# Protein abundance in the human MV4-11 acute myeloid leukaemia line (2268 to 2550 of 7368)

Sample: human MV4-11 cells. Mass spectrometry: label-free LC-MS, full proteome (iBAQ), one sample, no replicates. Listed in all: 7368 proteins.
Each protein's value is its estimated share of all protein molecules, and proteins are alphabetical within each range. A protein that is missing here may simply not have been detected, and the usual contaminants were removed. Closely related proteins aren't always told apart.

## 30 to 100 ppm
{"gene": "ACACA", "accession": "Q13085", "protein name": "Acetyl-CoA carboxylase 1"}
{"gene": "AGPAT5", "accession": "Q9NUQ2", "protein name": "1-acyl-sn-glycerol-3-phosphate acyltransferase epsilon"}
{"gene": "AHNAK", "accession": "Q09666", "protein name": "Neuroblast differentiation-associated protein AHNAK"}
{"gene": "AKAP8L", "accession": "Q9ULX6", "protein name": "A-kinase anchor protein 8-like"}
{"gene": "ALDH1L1", "accession": "O75891", "protein name": "Cytosolic 10-formyltetrahydrofolate dehydrogenase"}
{"gene": "ALDH3A2", "accession": "P51648", "protein name": "Aldehyde dehydrogenase family 3 member A2"}
{"gene": "ANKFY1", "accession": "Q9P2R3", "protein name": "Rabankyrin-5"}
{"gene": "APIP", "accession": "Q96GX9", "protein name": "Methylthioribulose-1-phosphate dehydratase"}
{"gene": "APPL1", "accession": "Q9UKG1", "protein name": "DCC-interacting protein 13-alpha"}
{"gene": "ARFGAP3", "accession": "Q9NP61", "protein name": "ADP-ribosylation factor GTPase-activating protein 3"}
{"gene": "ARGLU1", "accession": "Q9NWB6", "protein name": "Arginine and glutamate-rich protein 1"}
{"gene": "ARIH2", "accession": "O95376", "protein name": "E3 ubiquitin-protein ligase ARIH2"}
{"gene": "ARMC10", "accession": "Q8N2F6", "protein name": "Armadillo repeat-containing protein 10"}
{"gene": "ARMCX3", "accession": "Q9UH62", "protein name": "Armadillo repeat-containing X-linked protein 3"}
{"gene": "ATXN3", "accession": "P54252", "protein name": "Ataxin-3"}
{"gene": "B3GAT3", "accession": "O94766", "protein name": "Galactosylgalactosylxylosylprotein 3-beta-glucuronosyltransferase 3"}
{"gene": "BCAS2", "accession": "O75934", "protein name": "Pre-mRNA-splicing factor SPF27"}
{"gene": "BCCIP", "accession": "Q9P287", "protein name": "BRCA2 and CDKN1A-interacting protein"}
{"gene": "BCL7A", "accession": "Q4VC05", "protein name": "B-cell CLL/lymphoma 7 protein family member A"}
{"gene": "BLOC1S1", "accession": "P78537", "protein name": "Biogenesis of lysosome-related organelles complex 1 subunit 1"}
{"gene": "BLTP3A", "accession": "Q6BDS2", "protein name": "Bridge-like lipid transfer protein family member 3A"}
{"gene": "BRCC3", "accession": "P46736", "protein name": "Lys-63-specific deubiquitinase BRCC36"}
{"gene": "CALCOCO2", "accession": "Q13137", "protein name": "Calcium-binding and coiled-coil domain-containing protein 2"}
{"gene": "CC2D1A", "accession": "Q6P1N0", "protein name": "Coiled-coil and C2 domain-containing protein 1A"}
{"gene": "CCDC134", "accession": "Q9H6E4", "protein name": "Coiled-coil domain-containing protein 134"}
{"gene": "CCDC25", "accession": "Q86WR0", "protein name": "Coiled-coil domain-containing protein 25"}
{"gene": "CCDC51", "accession": "Q96ER9", "protein name": "Mitochondrial potassium channel"}
{"gene": "CCPG1", "accession": "Q9ULG6", "protein name": "Cell cycle progression protein 1"}
{"gene": "CD180", "accession": "Q99467", "protein name": "CD180 antigen"}
{"gene": "CD209", "accession": "Q9NNX6", "protein name": "CD209 antigen"}
{"gene": "CDC123", "accession": "O75794", "protein name": "Translation initiation factor eIF2 assembly protein"}
{"gene": "CDK5RAP3", "accession": "Q96JB5", "protein name": "CDK5 regulatory subunit-associated protein 3"}
{"gene": "CENPS", "accession": "Q8N2Z9", "protein name": "Centromere protein S"}
{"gene": "CHMP7", "accession": "Q8WUX9", "protein name": "Charged multivesicular body protein 7"}
{"gene": "CISD3", "accession": "P0C7P0", "protein name": "CDGSH iron-sulfur domain-containing protein 3, mitochondrial"}
{"gene": "CKAP5", "accession": "Q14008", "protein name": "Cytoskeleton-associated protein 5"}
{"gene": "CNOT10", "accession": "Q9H9A5", "protein name": "CCR4-NOT transcription complex subunit 10"}
{"gene": "COMMD1", "accession": "Q8N668", "protein name": "COMM domain-containing protein 1"}
{"gene": "COQ7", "accession": "Q99807", "protein name": "NADPH-dependent 3-demethoxyubiquinone 3-hydroxylase, mitochondrial"}
{"gene": "COQ8A", "accession": "Q8NI60", "protein name": "Atypical kinase COQ8A, mitochondrial"}
{"gene": "COQ9", "accession": "O75208", "protein name": "Ubiquinone biosynthesis protein COQ9, mitochondrial"}
{"gene": "CSNK1A1", "accession": "P48729", "protein name": "Casein kinase I isoform alpha"}
{"gene": "CTNNBL1", "accession": "Q8WYA6", "protein name": "Beta-catenin-like protein 1"}
{"gene": "CUTC", "accession": "Q9NTM9", "protein name": "Copper homeostasis protein cutC homolog"}
{"gene": "DBR1", "accession": "Q9UK59", "protein name": "Lariat debranching enzyme"}
{"gene": "DCTN6", "accession": "O00399", "protein name": "Dynactin subunit 6"}
{"gene": "DCTPP1", "accession": "Q9H773", "protein name": "dCTP pyrophosphatase 1"}
{"gene": "DDX47", "accession": "Q9H0S4", "protein name": "Probable ATP-dependent RNA helicase DDX47"}
{"gene": "DDX49", "accession": "Q9Y6V7", "protein name": "Probable ATP-dependent RNA helicase DDX49"}
{"gene": "DENND3", "accession": "A2RUS2", "protein name": "DENN domain-containing protein 3"}
{"gene": "DIMT1", "accession": "Q9UNQ2", "protein name": "Dimethyladenosine transferase"}
{"gene": "DIS3", "accession": "Q9Y2L1", "protein name": "Exosome complex exonuclease RRP44"}
{"gene": "DNAJA3", "accession": "Q96EY1", "protein name": "DnaJ homolog subfamily A member 3, mitochondrial"}
{"gene": "DRG2", "accession": "P55039", "protein name": "Developmentally-regulated GTP-binding protein 2"}
{"gene": "EBNA1BP2", "accession": "Q99848", "protein name": "Probable rRNA-processing protein EBP2"}
{"gene": "EIF4EBP2", "accession": "Q13542", "protein name": "Eukaryotic translation initiation factor 4E-binding protein 2"}
{"gene": "ELP3", "accession": "Q9H9T3", "protein name": "Elongator complex protein 3"}
{"gene": "ELP6", "accession": "Q0PNE2", "protein name": "Elongator complex protein 6"}
{"gene": "EMC1", "accession": "Q8N766", "protein name": "ER membrane protein complex subunit 1"}
{"gene": "EMC10", "accession": "Q5UCC4", "protein name": "ER membrane protein complex subunit 10"}
{"gene": "EMC2", "accession": "Q15006", "protein name": "ER membrane protein complex subunit 2"}
{"gene": "EMC6", "accession": "Q9BV81", "protein name": "ER membrane protein complex subunit 6"}
{"gene": "EMC8", "accession": "O43402", "protein name": "ER membrane protein complex subunit 8"}
{"gene": "ENOPH1", "accession": "Q9UHY7", "protein name": "Enolase-phosphatase E1"}
{"gene": "ERI1", "accession": "Q8IV48", "protein name": "3'-5' exoribonuclease 1"}
{"gene": "ETV6", "accession": "P41212", "protein name": "Transcription factor ETV6"}
{"gene": "EXOC7", "accession": "Q9UPT5", "protein name": "Exocyst complex component 7"}
{"gene": "EXOSC1", "accession": "Q9Y3B2", "protein name": "Exosome complex component CSL4"}
{"gene": "EXOSC8", "accession": "Q96B26", "protein name": "Exosome complex component RRP43"}
{"gene": "FAM3C", "accession": "Q92520", "protein name": "Protein FAM3C"}
{"gene": "FDFT1", "accession": "P37268", "protein name": "Squalene synthase"}
{"gene": "FNTB", "accession": "P49356", "protein name": "Protein farnesyltransferase subunit beta"}
{"gene": "FOXK1", "accession": "P85037", "protein name": "Forkhead box protein K1"}
{"gene": "FTSJ3", "accession": "Q8IY81", "protein name": "pre-rRNA 2'-O-ribose RNA methyltransferase FTSJ3"}
{"gene": "FXN", "accession": "Q16595", "protein name": "Frataxin, mitochondrial"}
{"gene": "FYTTD1", "accession": "Q96QD9", "protein name": "UAP56-interacting factor"}
{"gene": "GAA", "accession": "P10253", "protein name": "Lysosomal alpha-glucosidase"}
{"gene": "GALE", "accession": "Q14376", "protein name": "UDP-glucose 4-epimerase"}
{"gene": "GATD1", "accession": "Q8NB37", "protein name": "Glutamine amidotransferase-like class 1 domain-containing protein 1"}
{"gene": "GGT1/GGT3P/GGT2P", "accession": "P19440", "protein name": "Glutathione hydrolase 1 proenzyme"}
{"gene": "GINS3", "accession": "Q9BRX5", "protein name": "DNA replication complex GINS protein PSF3"}
{"gene": "GLG1", "accession": "Q92896", "protein name": "Golgi apparatus protein 1"}
{"gene": "GLRX", "accession": "P35754", "protein name": "Glutaredoxin-1"}
{"gene": "GLS", "accession": "O94925", "protein name": "Glutaminase kidney isoform, mitochondrial"}
{"gene": "GLYR1", "accession": "Q49A26", "protein name": "Cytokine-like nuclear factor N-PAC"}
{"gene": "GPD1L", "accession": "Q8N335", "protein name": "Glycerol-3-phosphate dehydrogenase 1-like protein"}
{"gene": "GPD2", "accession": "P43304", "protein name": "Glycerol-3-phosphate dehydrogenase, mitochondrial"}
{"gene": "GPN1", "accession": "Q9HCN4", "protein name": "GPN-loop GTPase 1"}
{"gene": "GSDMD", "accession": "P57764", "protein name": "Gasdermin-D"}
{"gene": "GSK3A", "accession": "P49840", "protein name": "Glycogen synthase kinase-3 alpha"}
{"gene": "GSTM1", "accession": "P09488", "protein name": "Glutathione S-transferase Mu 1"}
{"gene": "GTF2B", "accession": "Q00403", "protein name": "Transcription initiation factor IIB"}
{"gene": "GTF2F1", "accession": "P35269", "protein name": "General transcription factor IIF subunit 1"}
{"gene": "GTPBP1", "accession": "O00178", "protein name": "GTP-binding protein 1"}
{"gene": "H1-0", "accession": "P07305", "protein name": "Histone H1.0"}
{"gene": "HCCS", "accession": "P53701", "protein name": "Holocytochrome c-type synthase"}
{"gene": "HDGFL2", "accession": "Q7Z4V5", "protein name": "Hepatoma-derived growth factor-related protein 2"}
{"gene": "HEBP1", "accession": "Q9NRV9", "protein name": "Heme-binding protein 1"}
{"gene": "HEXB", "accession": "P07686", "protein name": "Beta-hexosaminidase subunit beta"}
{"gene": "HK1", "accession": "P19367", "protein name": "Hexokinase-1"}
{"gene": "HOXA10", "accession": "P31260", "protein name": "Homeobox protein Hox-A10"}
{"gene": "HSF1", "accession": "Q00613", "protein name": "Heat shock factor protein 1"}
{"gene": "HSPA14", "accession": "Q0VDF9", "protein name": "Heat shock 70 kDa protein 14"}
{"gene": "HTATIP2", "accession": "Q9BUP3", "protein name": "Protein HTATIP2"}
{"gene": "IDH3G", "accession": "P51553", "protein name": "Isocitrate dehydrogenase [NAD] subunit gamma, mitochondrial"}
{"gene": "IKBKE", "accession": "Q14164", "protein name": "Inhibitor of nuclear factor kappa-B kinase subunit epsilon"}
{"gene": "IKBKG", "accession": "Q9Y6K9", "protein name": "NF-kappa-B essential modulator"}
{"gene": "IKZF1", "accession": "Q13422", "protein name": "DNA-binding protein Ikaros"}
{"gene": "ILKAP", "accession": "Q9H0C8", "protein name": "Integrin-linked kinase-associated serine/threonine phosphatase 2C"}
{"gene": "INIP", "accession": "Q9NRY2", "protein name": "SOSS complex subunit C"}
{"gene": "INPP5F", "accession": "Q9Y2H2", "protein name": "Phosphatidylinositide phosphatase SAC2"}
{"gene": "IPO9", "accession": "Q96P70", "protein name": "Importin-9"}
{"gene": "ISOC1", "accession": "Q96CN7", "protein name": "Isochorismatase domain-containing protein 1"}
{"gene": "ISYNA1", "accession": "Q9NPH2", "protein name": "Inositol-3-phosphate synthase 1"}
{"gene": "ITGB5", "accession": "P18084", "protein name": "Integrin beta-5"}
{"gene": "JUND", "accession": "P17535", "protein name": "Transcription factor JunD"}
{"gene": "KCT2", "accession": "Q8NC54", "protein name": "Keratinocyte-associated transmembrane protein 2"}
{"gene": "KCTD5", "accession": "Q9NXV2", "protein name": "BTB/POZ domain-containing protein KCTD5"}
{"gene": "KIAA0930", "accession": "Q6ICG6", "protein name": "Uncharacterized protein KIAA0930"}
{"gene": "KIAA1143", "accession": "Q96AT1", "protein name": "Uncharacterized protein KIAA1143"}
{"gene": "KIF2A", "accession": "O00139", "protein name": "Kinesin-like protein KIF2A"}
{"gene": "KPNA6", "accession": "O60684", "protein name": "Importin subunit alpha-7"}
{"gene": "LRCH4", "accession": "O75427", "protein name": "Leucine-rich repeat and calponin homology domain-containing protein 4"}
{"gene": "MAPKAPK3", "accession": "Q16644", "protein name": "MAP kinase-activated protein kinase 3"}
{"gene": "MAVS", "accession": "Q7Z434", "protein name": "Mitochondrial antiviral-signaling protein"}
{"gene": "MAX", "accession": "P61244", "protein name": "Protein max"}
{"gene": "MBD3", "accession": "O95983", "protein name": "Methyl-CpG-binding domain protein 3"}
{"gene": "METAP1", "accession": "P53582", "protein name": "Methionine aminopeptidase 1"}
{"gene": "METTL16", "accession": "Q86W50", "protein name": "RNA N(6)-adenosine-methyltransferase METTL16"}
{"gene": "METTL3", "accession": "Q86U44", "protein name": "N(6)-adenosine-methyltransferase catalytic subunit METTL3"}
{"gene": "MIF4GD", "accession": "A9UHW6", "protein name": "MIF4G domain-containing protein"}
{"gene": "MORF4L1", "accession": "Q9UBU8", "protein name": "Mortality factor 4-like protein 1"}
{"gene": "MPP1", "accession": "Q00013", "protein name": "55 kDa erythrocyte membrane protein"}
{"gene": "MRC2", "accession": "Q9UBG0", "protein name": "C-type mannose receptor 2"}
{"gene": "MRM3", "accession": "Q9HC36", "protein name": "rRNA methyltransferase 3, mitochondrial"}
{"gene": "MRPS15", "accession": "P82914", "protein name": "Small ribosomal subunit protein uS15m"}
{"gene": "MRPS7", "accession": "Q9Y2R9", "protein name": "Small ribosomal subunit protein uS7m"}
{"gene": "NAA25", "accession": "Q14CX7", "protein name": "N-alpha-acetyltransferase 25, NatB auxiliary subunit"}
{"gene": "NADSYN1", "accession": "Q6IA69", "protein name": "Glutamine-dependent NAD(+) synthetase"}
{"gene": "NARS2", "accession": "Q96I59", "protein name": "Asparaginyl-tRNA synthetase"}
{"gene": "NCAPG", "accession": "Q9BPX3", "protein name": "Condensin complex subunit 3"}
{"gene": "NCBP2", "accession": "P52298", "protein name": "Nuclear cap-binding protein subunit 2"}
{"gene": "NCF1C/NCF1/NCF1B", "accession": "A8MVU1", "protein name": "Putative neutrophil cytosol factor 1C"}
{"gene": "NCKAP1L", "accession": "P55160", "protein name": "Nck-associated protein 1-like"}
{"gene": "NCOA5", "accession": "Q9HCD5", "protein name": "Nuclear receptor coactivator 5"}
{"gene": "NDUFA6", "accession": "P56556", "protein name": "NADH dehydrogenase [ubiquinone] 1 alpha subcomplex subunit 6"}
{"gene": "NDUFAF2", "accession": "Q8N183", "protein name": "NADH dehydrogenase [ubiquinone] 1 alpha subcomplex assembly factor 2"}
{"gene": "NDUFC2/NDUFC2-KCTD14", "accession": "O95298", "protein name": "NADH dehydrogenase [ubiquinone] 1 subunit C2"}
{"gene": "NECTIN2", "accession": "Q92692", "protein name": "Nectin-2"}
{"gene": "NEK7", "accession": "Q8TDX7", "protein name": "Serine/threonine-protein kinase Nek7"}
{"gene": "NELFB", "accession": "Q8WX92", "protein name": "Negative elongation factor B"}
{"gene": "NFKB1", "accession": "P19838", "protein name": "Nuclear factor NF-kappa-B p105 subunit"}
{"gene": "NFS1", "accession": "Q9Y697", "protein name": "Cysteine desulfurase"}
{"gene": "NGDN", "accession": "Q8NEJ9", "protein name": "Neuroguidin"}
{"gene": "NMD3", "accession": "Q96D46", "protein name": "60S ribosomal export protein NMD3"}
{"gene": "NPTN", "accession": "Q9Y639", "protein name": "Neuroplastin"}
{"gene": "NQO2", "accession": "P16083", "protein name": "Ribosyldihydronicotinamide dehydrogenase [quinone]"}
{"gene": "NRAS", "accession": "P01111", "protein name": "GTPase NRas"}
{"gene": "NRBP1", "accession": "Q9UHY1", "protein name": "Nuclear receptor-binding protein"}
{"gene": "NRDC", "accession": "O43847", "protein name": "Nardilysin"}
{"gene": "NSMAF", "accession": "Q92636", "protein name": "Protein FAN"}
{"gene": "NTMT1", "accession": "Q9BV86", "protein name": "N-terminal Xaa-Pro-Lys N-methyltransferase 1"}
{"gene": "NTPCR", "accession": "Q9BSD7", "protein name": "Cancer-related nucleoside-triphosphatase"}
{"gene": "NUDT19", "accession": "A8MXV4", "protein name": "Acyl-coenzyme A diphosphatase NUDT19"}
{"gene": "NUP107", "accession": "P57740", "protein name": "Nuclear pore complex protein Nup107"}
{"gene": "NUP160", "accession": "Q12769", "protein name": "Nuclear pore complex protein Nup160"}
{"gene": "NUP54", "accession": "Q7Z3B4", "protein name": "Nucleoporin p54"}
{"gene": "NUP85", "accession": "Q9BW27", "protein name": "Nuclear pore complex protein Nup85"}
{"gene": "OGFR", "accession": "Q9NZT2", "protein name": "Opioid growth factor receptor"}
{"gene": "OXSM", "accession": "Q9NWU1", "protein name": "3-oxoacyl-[acyl-carrier-protein] synthase, mitochondrial"}
{"gene": "P2RX4", "accession": "Q99571", "protein name": "P2X purinoceptor 4"}
{"gene": "PAK1", "accession": "Q13153", "protein name": "Serine/threonine-protein kinase PAK 1"}
{"gene": "PARN", "accession": "O95453", "protein name": "Poly(A)-specific ribonuclease PARN"}
{"gene": "PDLIM2", "accession": "Q96JY6", "protein name": "PDZ and LIM domain protein 2"}
{"gene": "PDLIM7", "accession": "Q9NR12", "protein name": "PDZ and LIM domain protein 7"}
{"gene": "PDPR", "accession": "Q8NCN5", "protein name": "Pyruvate dehydrogenase phosphatase regulatory subunit, mitochondrial"}
{"gene": "PELP1", "accession": "Q8IZL8", "protein name": "Proline-, glutamic acid- and leucine-rich protein 1"}
{"gene": "PGGT1B", "accession": "P53609", "protein name": "Geranylgeranyl transferase type-1 subunit beta"}
{"gene": "PHF10", "accession": "Q8WUB8", "protein name": "PHD finger protein 10"}
{"gene": "PIH1D1", "accession": "Q9NWS0", "protein name": "PIH1 domain-containing protein 1"}
{"gene": "PIK3R1", "accession": "P27986", "protein name": "Phosphatidylinositol 3-kinase regulatory subunit alpha"}
{"gene": "PLRG1", "accession": "O43660", "protein name": "Pleiotropic regulator 1"}
{"gene": "PNPO", "accession": "Q9NVS9", "protein name": "Pyridoxine-5'-phosphate oxidase"}
{"gene": "POLR1G", "accession": "O15446", "protein name": "DNA-directed RNA polymerase I subunit RPA34"}
{"gene": "PPAN", "accession": "Q9NQ55", "protein name": "Suppressor of SWI4 1 homolog"}
{"gene": "PPIG", "accession": "Q13427", "protein name": "Peptidyl-prolyl cis-trans isomerase G"}
{"gene": "PSMD10", "accession": "O75832", "protein name": "26S proteasome non-ATPase regulatory subunit 10"}
{"gene": "PSME3IP1", "accession": "Q9GZU8", "protein name": "PSME3-interacting protein"}
{"gene": "PTEN", "accession": "P60484", "protein name": "Phosphatidylinositol 3,4,5-trisphosphate 3-phosphatase and dual-specificity protein phosphatase PTEN"}
{"gene": "PTGR1", "accession": "Q14914", "protein name": "Prostaglandin reductase 1"}
{"gene": "PTPRC", "accession": "P08575", "protein name": "Receptor-type tyrosine-protein phosphatase C"}
{"gene": "PTRHD1", "accession": "Q6GMV3", "protein name": "Putative peptidyl-tRNA hydrolase PTRHD1"}
{"gene": "PUDP", "accession": "Q08623", "protein name": "Pseudouridine-5'-phosphatase"}
{"gene": "PUM1", "accession": "Q14671", "protein name": "Pumilio homolog 1"}
{"gene": "PURB", "accession": "Q96QR8", "protein name": "Transcriptional regulator protein Pur-beta"}
{"gene": "PVR", "accession": "P15151", "protein name": "Poliovirus receptor"}
{"gene": "Q6ZSR9", "accession": "Q6ZSR9", "protein name": "Uncharacterized protein FLJ45252"}
{"gene": "RABL6", "accession": "Q3YEC7", "protein name": "Rab-like protein 6"}
{"gene": "RAD23A", "accession": "P54725", "protein name": "UV excision repair protein RAD23 homolog A"}
{"gene": "RANBP3", "accession": "Q9H6Z4", "protein name": "Ran-binding protein 3"}
{"gene": "RB1", "accession": "P06400", "protein name": "Retinoblastoma-associated protein"}
{"gene": "RBBP5", "accession": "Q15291", "protein name": "Retinoblastoma-binding protein 5"}
{"gene": "RBM15", "accession": "Q96T37", "protein name": "RNA-binding protein 15"}
{"gene": "RBPJ", "accession": "Q06330", "protein name": "Recombining binding protein suppressor of hairless"}
{"gene": "RDH13", "accession": "Q8NBN7", "protein name": "Retinol dehydrogenase 13"}
{"gene": "RELA", "accession": "Q04206", "protein name": "Transcription factor p65"}
{"gene": "RFT1", "accession": "Q96AA3", "protein name": "Man(5)GlcNAc(2)-PP-dolichol translocation protein RFT1"}
{"gene": "RNF170", "accession": "Q96K19", "protein name": "E3 ubiquitin-protein ligase RNF170"}
{"gene": "RPL26L1", "accession": "Q9UNX3", "protein name": "Ribosomal protein uL24-like"}
{"gene": "RPRD1A", "accession": "Q96P16", "protein name": "Regulation of nuclear pre-mRNA domain-containing protein 1A"}
{"gene": "RRP12", "accession": "Q5JTH9", "protein name": "RRP12-like protein"}
{"gene": "RRS1", "accession": "Q15050", "protein name": "Ribosome biogenesis regulatory protein homolog"}
{"gene": "RSU1", "accession": "Q15404", "protein name": "Ras suppressor protein 1"}
{"gene": "RTF1", "accession": "Q92541", "protein name": "RNA polymerase-associated protein RTF1 homolog"}
{"gene": "SAP30BP", "accession": "Q9UHR5", "protein name": "SAP30-binding protein"}
{"gene": "SCFD1", "accession": "Q8WVM8", "protein name": "Sec1 family domain-containing protein 1"}
{"gene": "SCLY", "accession": "Q96I15", "protein name": "Selenocysteine lyase"}
{"gene": "SETD3", "accession": "Q86TU7", "protein name": "Actin-histidine N-methyltransferase"}
{"gene": "SIN3A", "accession": "Q96ST3", "protein name": "Paired amphipathic helix protein Sin3a"}
{"gene": "SLC25A20", "accession": "O43772", "protein name": "Mitochondrial carnitine/acylcarnitine carrier protein"}
{"gene": "SLC43A1", "accession": "O75387", "protein name": "Large neutral amino acids transporter small subunit 3"}
{"gene": "SLC7A5", "accession": "Q01650", "protein name": "Large neutral amino acids transporter small subunit 1"}
{"gene": "SLTM", "accession": "Q9NWH9", "protein name": "SAFB-like transcription modulator"}
{"gene": "SMAP2", "accession": "Q8WU79", "protein name": "Stromal membrane-associated protein 2"}
{"gene": "SMARCB1", "accession": "Q12824", "protein name": "SWI/SNF-related matrix-associated actin-dependent regulator of chromatin subfamily B member 1"}
{"gene": "SMARCE1", "accession": "Q969G3", "protein name": "SWI/SNF-related matrix-associated actin-dependent regulator of chromatin subfamily E member 1"}
{"gene": "SNAPIN", "accession": "O95295", "protein name": "SNARE-associated protein Snapin"}
{"gene": "SNF8", "accession": "Q96H20", "protein name": "Vacuolar-sorting protein SNF8"}
{"gene": "SNRNP27", "accession": "Q8WVK2", "protein name": "U4/U6.U5 small nuclear ribonucleoprotein 27 kDa protein"}
{"gene": "SNTB1", "accession": "Q13884", "protein name": "Beta-1-syntrophin"}
{"gene": "SP1", "accession": "P08047", "protein name": "Transcription factor Sp1"}
{"gene": "SPTLC2", "accession": "O15270", "protein name": "Serine palmitoyltransferase 2"}
{"gene": "SREK1", "accession": "Q8WXA9", "protein name": "Splicing regulatory glutamine/lysine-rich protein 1"}
{"gene": "STAG2", "accession": "Q8N3U4", "protein name": "Cohesin subunit SA-2"}
{"gene": "STAU1", "accession": "O95793", "protein name": "Double-stranded RNA-binding protein Staufen homolog 1"}
{"gene": "STAU2", "accession": "Q9NUL3", "protein name": "Double-stranded RNA-binding protein Staufen homolog 2"}
{"gene": "STK10", "accession": "O94804", "protein name": "Serine/threonine-protein kinase 10"}
{"gene": "STX5", "accession": "Q13190", "protein name": "Syntaxin-5"}
{"gene": "SUPV3L1", "accession": "Q8IYB8", "protein name": "ATP-dependent RNA helicase SUPV3L1, mitochondrial"}
{"gene": "SYNGR1", "accession": "O43759", "protein name": "Synaptogyrin-1"}
{"gene": "SZRD1", "accession": "Q7Z422", "protein name": "SUZ RNA-binding domain-containing"}
{"gene": "TARS2", "accession": "Q9BW92", "protein name": "Threonine--tRNA ligase, mitochondrial"}
{"gene": "TATDN1", "accession": "Q6P1N9", "protein name": "Deoxyribonuclease TATDN1"}
{"gene": "TERF2IP", "accession": "Q9NYB0", "protein name": "Telomeric repeat-binding factor 2-interacting protein 1"}
{"gene": "TEX264", "accession": "Q9Y6I9", "protein name": "Testis-expressed protein 264"}
{"gene": "TIA1", "accession": "P31483", "protein name": "Cytotoxic granule associated RNA binding protein TIA1"}
{"gene": "TIMMDC1", "accession": "Q9NPL8", "protein name": "Complex I assembly factor TIMMDC1, mitochondrial"}
{"gene": "TMEM106B", "accession": "Q9NUM4", "protein name": "Transmembrane protein 106B"}
{"gene": "TMEM192", "accession": "Q8IY95", "protein name": "Transmembrane protein 192"}
{"gene": "TMT1A", "accession": "Q9H8H3", "protein name": "Thiol S-methyltransferase TMT1A"}
{"gene": "TOX4/TOX3", "accession": "O94842", "protein name": "TOX high mobility group box family member 4"}
{"gene": "TRA2A", "accession": "Q13595", "protein name": "Transformer-2 protein homolog alpha"}
{"gene": "TRAF3IP3", "accession": "Q9Y228", "protein name": "TRAF3-interacting JNK-activating modulator"}
{"gene": "TRIP13", "accession": "Q15645", "protein name": "Pachytene checkpoint protein 2 homolog"}
{"gene": "TRIP6", "accession": "Q15654", "protein name": "Thyroid receptor-interacting protein 6"}
{"gene": "TRMT112", "accession": "Q9UI30", "protein name": "Multifunctional methyltransferase subunit TRM112-like protein"}
{"gene": "TRMT2A", "accession": "Q8IZ69", "protein name": "tRNA (uracil-5-)-methyltransferase homolog A"}
{"gene": "TTC38", "accession": "Q5R3I4", "protein name": "Tetratricopeptide repeat protein 38"}
{"gene": "UBA5", "accession": "Q9GZZ9", "protein name": "Ubiquitin-like modifier-activating enzyme 5"}
{"gene": "UBE2E1", "accession": "P51965", "protein name": "Ubiquitin-conjugating enzyme E2 E1"}
{"gene": "UBE2Z", "accession": "Q9H832", "protein name": "Ubiquitin-conjugating enzyme E2 Z"}
{"gene": "UBE3A", "accession": "Q05086", "protein name": "Ubiquitin-protein ligase E3A"}
{"gene": "UBP1", "accession": "Q9NZI7", "protein name": "Upstream-binding protein 1"}
{"gene": "UBR4", "accession": "Q5T4S7", "protein name": "E3 ubiquitin-protein ligase UBR4"}
{"gene": "UBXN7", "accession": "O94888", "protein name": "UBX domain-containing protein 7"}
{"gene": "UNC13D", "accession": "Q70J99", "protein name": "Protein unc-13 homolog D"}
{"gene": "UNC45A", "accession": "Q9H3U1", "protein name": "Protein unc-45 homolog A"}
{"gene": "USP15", "accession": "Q9Y4E8", "protein name": "Ubiquitin carboxyl-terminal hydrolase 15"}
{"gene": "UXT", "accession": "Q9UBK9", "protein name": "Protein UXT"}
{"gene": "VPS28", "accession": "Q9UK41", "protein name": "Vacuolar protein sorting-associated protein 28 homolog"}
{"gene": "VPS33B", "accession": "Q9H267", "protein name": "Vacuolar protein sorting-associated protein 33B"}
{"gene": "VTI1B", "accession": "Q9UEU0", "protein name": "Vesicle transport through interaction with t-SNAREs homolog 1B"}
{"gene": "WASF2", "accession": "Q9Y6W5", "protein name": "Actin-binding protein WASF2"}
{"gene": "WASHC5", "accession": "Q12768", "protein name": "WASH complex subunit 5"}
{"gene": "WIPF1", "accession": "O43516", "protein name": "WAS/WASL-interacting protein family member 1"}
{"gene": "WRNIP1", "accession": "Q96S55", "protein name": "ATPase WRNIP1"}
{"gene": "YLPM1", "accession": "P49750", "protein name": "YLP motif-containing protein 1"}
{"gene": "YRDC", "accession": "Q86U90", "protein name": "Threonylcarbamoyl-AMP synthase"}
{"gene": "ZAP70", "accession": "P43403", "protein name": "Tyrosine-protein kinase ZAP-70"}
{"gene": "ZC3H11A", "accession": "O75152", "protein name": "Zinc finger CCCH domain-containing protein 11A"}
{"gene": "ZFAND1", "accession": "Q8TCF1", "protein name": "AN1-type zinc finger protein 1"}
{"gene": "ZMAT2", "accession": "Q96NC0", "protein name": "Zinc finger matrin-type protein 2"}
{"gene": "ZNF326", "accession": "Q5BKZ1", "protein name": "DBIRD complex subunit ZNF326"}